# Mus musculus Rc3h1, Roquin-1

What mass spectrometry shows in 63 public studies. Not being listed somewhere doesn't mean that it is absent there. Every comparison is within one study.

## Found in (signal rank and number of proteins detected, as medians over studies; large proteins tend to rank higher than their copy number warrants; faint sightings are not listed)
- induced regulatory T cells  rank 2100 of 3800 (1 study)
- spinal cord neural stem cells  rank 2600 of 5400 (1 study)
- NIH-3T3 cells  rank 3000 of 5700 (1 study)
- ML-1 cells  rank 3500 of 7000 (1 study)
- E0771 cells  rank 3400 of 6000 (1 study)
- primary neurons  rank 4300 of 9200 (1 study)
- C2C12 cells  rank 4000 of 7200 (1 study)
- lung  rank 3900 of 6800 (2 studies, 3300 to 4500)
- IMG microglial cells  rank 4400 of 8300 (1 study)
- liver  rank 4200 of 7200 (5 studies, 1100 to 6200)
- hippocampus  rank 3900 of 6100 (2 studies, 3000 to 4800)
- embryonic stem cells  rank 4300 of 7200 (3 studies, 3800 to 4800)
- cytotoxic T cells  rank 4100 of 6600 (1 study)
- cortical neurons  rank 4300 of 7000 (2 studies, 3300 to 5300)
- blood progenitor cells  rank 4700 of 8300 (1 study)
- bone marrow-derived macrophages  rank 4300 of 7000 (2 studies, 3600 to 5000)
- spermatocytes  rank 4400 of 7000 (1 study)
- embryonic fibroblasts  rank 4300 of 6800 (4 studies, 3500 to 4600)
- CD8+ T cells  rank 4500 of 7200 (4 studies, 4200 to 5100)
- posterior presomitic mesoderm  rank 4700 of 7800 (1 study)
- lung fibroblasts  rank 4500 of 7100 (1 study)
- cerebellum  rank 4500 of 6900 (1 study)
- colon epithelial cells  rank 4700 of 7300 (2 studies, 4000 to 5400)
- anterior presomitic mesoderm  rank 4900 of 7800 (1 study)
- glomeruli  rank 5500 of 9700 (1 study)
- Th2 cells  rank 4700 of 7100 (1 study)
- colon  rank 5400 of 9400 (2 studies, 4800 to 6100)
- hepatoma cells  rank 5200 of 8600 (1 study)
- podocytes  rank 4900 of 7400 (1 study)
- pluripotent stem cells  rank 4800 of 7000 (1 study)
- Hepa 1-6 cells  rank 5300 of 7800 (1 study)
- MIN6 cells  rank 5500 of 8300 (1 study)
- somites  rank 5300 of 7800 (1 study)
- kidney  rank 6200 of 11000 (1 study)
- thalamus  rank 5900 of 8800 (1 study)
- brain  rank 6300 of 9700 (2 studies, 6000 to 6500)

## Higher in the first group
- LPS and IL-4 (24 h) vs naive, in CD19+ B cells sorted from lymph nodes of adult C57BL/6 mice: 5.9× (n=3)
- CD3/CD28 stimulation for 48 h vs not stimulated, Foxk1 knockout, in CD8+ T cells from wild-type mice: 2× (n=4)
- 48 h vs 0 h, in mouse embryonic stem cell-derived gastruloids: quantified only in 48 h (n=3)
- Ypel5 conditional knockout vs wild type, in sorted blood reticulocytes of mice: 1.4× (n=3)
- Pkp2 conditional knockout vs control, in right ventricle of mice: 1.8× (n=5)
- round spermatids vs late diplotene spermatocytes, in sorted male germ cells from mouse testis: 2.5× (n=3)

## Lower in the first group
- Usp30 knockout vs wild type, IL-2 maintained, in in vitro activated cytotoxic T lymphocytes from mouse, maintained in IL-2: 1.5× (n=4)
- treated vs untreated, in proximal colon of mice: 1.5× (n=8)
- zygotene vs leptotene spermatocytes, in sorted male germ cells from mouse testis: 3.1× (n=3)

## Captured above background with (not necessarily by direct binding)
- PSD95 turboID vs no turboID, in streptavidin pull-downs of biotinylated proteins from mouse cortical neurons: quantified only in PSD95 turboID (n=2)
- BirA*-Roquin-1 pull-down vs BirA* alone, in streptavidin pull-downs of BirA*-fusion proximity labeling in mouse embryonic fibroblasts (MEFs): 520× (n=4)
- Homer1 intrabody-TurboID vs control TurboID, in biotinylated proteins captured from hippocampal CA1 pyramidal neurons of mice: 3.8× (n=4)
- BirA*-TRIP6 proximity labelling vs BirA* alone, in streptavidin pull-downs of biotinylated proteins from mouse im-PSC-C2 pancreatic fibroblasts: quantified only in TRIP6 bait (n=3)
- wild-type SFPQ pull-down vs empty vector, in co-immunoprecipitations from mouse N2A cells expressing HA-tagged human SFPQ variants or empty vector: 2.8× (n=4)
- altSFPQ pull-down vs empty vector, in co-immunoprecipitations from mouse N2A cells expressing HA-tagged human SFPQ variants or empty vector: 2.9× (n=4)
- NLS-truncated SFPQ pull-down vs empty vector, in co-immunoprecipitations from mouse N2A cells expressing HA-tagged human SFPQ variants or empty vector: 2.9× (n=4)
- altSFPQ pull-down vs empty vector, both under oxidative stress, in co-immunoprecipitations from mouse N2A cells expressing HA-tagged human SFPQ variants or empty vector: 2.1× (n=4)
- NLS-truncated SFPQ pull-down vs empty vector, both under oxidative stress, in co-immunoprecipitations from mouse N2A cells expressing HA-tagged human SFPQ variants or empty vector: 2.1× (n=4)
- TurboID-TTP pull-down vs TurboID alone, both after LPS for 4 h, in streptavidin pull-downs of biotinylated proteins from mouse RAW264.7 macrophage cells expressing TurboID: 77× (n=3)
- TurboID-TTP pull-down vs TurboID alone, both after epoxomicin for 4 h, in streptavidin pull-downs of biotinylated proteins from mouse RAW264.7 macrophage cells expressing TurboID: 15× (n=3)

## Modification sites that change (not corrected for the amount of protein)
- S531 phosphorylation (Q4VGL6): insulin (100 nM, 10 min) vs no insulin, in control cells, in mouse 3T3-L1 adipocytes differentiated in culture: 2.4× lower (n=6)
- S531 phosphorylation (Q4VGL6): insulin (100 nM, 10 min) vs no insulin, in dexamethasone-treated cells, in mouse 3T3-L1 adipocytes differentiated in culture: 1.7× lower (n=4)
- S531 phosphorylation (Q4VGL6): insulin (100 nM, 10 min) vs no insulin, in MPQ-treated cells, in mouse 3T3-L1 adipocytes differentiated in culture: 2.6× lower (n=4)
- S531 phosphorylation (Q4VGL6): TNF vs untreated, both unstimulated, in mouse 3T3-L1 adipocytes differentiated in culture: 1.7× lower (n=4)
- S535 phosphorylation (Q4VGL6): insulin (100 nM, 10 min) vs no insulin, in control cells, in mouse 3T3-L1 adipocytes differentiated in culture: 2.4× lower (n=6)
- S535 phosphorylation (Q4VGL6): insulin (100 nM, 10 min) vs no insulin, in dexamethasone-treated cells, in mouse 3T3-L1 adipocytes differentiated in culture: 1.7× lower (n=4)
- S535 phosphorylation (Q4VGL6): insulin (100 nM, 10 min) vs no insulin, in MPQ-treated cells, in mouse 3T3-L1 adipocytes differentiated in culture: 2.5× lower (n=4)
- S535 phosphorylation (Q4VGL6): TNF vs untreated, both unstimulated, in mouse 3T3-L1 adipocytes differentiated in culture: 1.7× lower (n=4)
- S535 phosphorylation (Q4VGL6): EPO vs untreated, wild-type JAK2, in mouse Ba/F3 pro-B cells expressing JAK2: 1.9× lower (n=4)